**PP_5432 (DUF2789 domain-containing protein) in Pseudomonas putida**

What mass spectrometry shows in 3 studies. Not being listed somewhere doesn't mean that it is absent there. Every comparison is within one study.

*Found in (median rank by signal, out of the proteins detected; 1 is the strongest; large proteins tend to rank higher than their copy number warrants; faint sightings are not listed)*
• cultured cells: no. 1200 of 2900 (2 studies, 590 to 1800)

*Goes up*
• Pseudomonas putida KT2440 cells in early exponential growth; 0.2 mM NaF vs no NaF in crcB deletion: 2.7× (n=3)

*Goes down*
• Pseudomonas putida KT2440 cells; 50 uM PQQ vs DMSO, start-phase culture: 2.8× (n=4)